Escherichia coli Putrescine-binding periplasmic protein PotF (potF)

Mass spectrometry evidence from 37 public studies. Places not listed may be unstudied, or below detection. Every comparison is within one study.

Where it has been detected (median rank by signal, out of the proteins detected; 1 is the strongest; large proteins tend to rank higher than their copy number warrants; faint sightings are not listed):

• biofilm: #450 of 2100 (2 studies, 380 to 520)
• cultured cells: #700 of 1700 (31 studies, middle half 340 to 930)
• adhered cells: #620 of 950 (1 study)

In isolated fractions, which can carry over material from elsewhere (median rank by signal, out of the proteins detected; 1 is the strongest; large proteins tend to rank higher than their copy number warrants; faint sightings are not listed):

• cultured cells, insoluble fraction: #200 of 2100 (1 study)
• colony biofilm, outer membrane and extracellular matrix: #180 of 610 (1 study)
• cultured cells, soluble fraction: #480 of 2100 (1 study)
• cultured cells, protein aggregates: #570 of 2400 (1 study)

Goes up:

• fur deletion vs wild type, anaerobic growth [uropathogenic Escherichia coli CFT073 cells grown in MOPS glucose minimal medium]: 2× (n=3)
• carbon starvation (4 h in M9 salts without carbon) vs exponential growth in LB [Escherichia coli K-12 cultures grown in LB]: 3.3× (n=2)
• early stationary phase vs exponential phase [Escherichia coli K-12 DH5α cells grown in M9LB medium]: 1.4× (n=3)
• sdsR deletion vs wild type [Escherichia coli K-12 MG1655 cells grown in Gutnick minimal medium and nitrogen-starved for 24 h]: 1.5× (n=3)
• 5x rnpA49 amplification vs rnpA49 parent, both at 30 C [Escherichia coli K-12 MG1655 cultures]: 1.4× (n=2)
• 5x rnpA49 amplification vs rnpA49 parent, both at 40 C [Escherichia coli K-12 MG1655 cultures]: 1.4× (n=2)
• K4M* strain vs K4e parental strain, during mevalonate production [engineered formatotrophic Escherichia coli K4 strains carrying the mevalonate pathway plasmid]: 1.5× (n=4)
• K4M* strain vs K4e parental strain [engineered formatotrophic Escherichia coli K4 strains]: 1.9× (n=3)
• evolved K4Me2 vs K4e parental strain [engineered formatotrophic Escherichia coli K4 strains]: 1.8× (n=3)
• argR deletion vs wild type, both in glucose plus casamino acids [Escherichia coli BW25113 cells grown in M9 minimal medium]: 5.6× (n=3)
• Resc4 expression vs natural metC expression [soluble fraction of E. coli delta metC cells grown in minimal medium to stationary phase]: 2.4× (n=3)

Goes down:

• 90 min outgrowth vs stationary phase (0 min) [Escherichia coli K-12 cells growing in LB]: 2.1× (n=2)
• hfq deletion vs wild type [Escherichia coli K-12 MG1655 cells grown in Gutnick minimal medium and nitrogen-starved for 24 h]: 2.1× (n=3)
• nitroxoline-resistant mutant M7 vs wild type [Escherichia coli ATCC 25922 grown to early stationary phase in Mueller-Hinton broth]: 2× (n=4)
• lon E240K suppressor vs rnpA49 parent, both at 30 C [Escherichia coli K-12 MG1655 cultures]: 2.5× (n=2)
• lon E240K suppressor vs rnpA49 parent, both at 40 C [Escherichia coli K-12 MG1655 cultures]: 2.4× (n=2)
• glucose plus casamino acids vs glucose only, wild type [Escherichia coli BW25113 cells grown in M9 minimal medium]: 5.7× (n=3)
• glucose plus casamino acids vs glucose only, strain LY177 [Escherichia coli cells grown in M9 minimal medium]: 7.2× (n=3)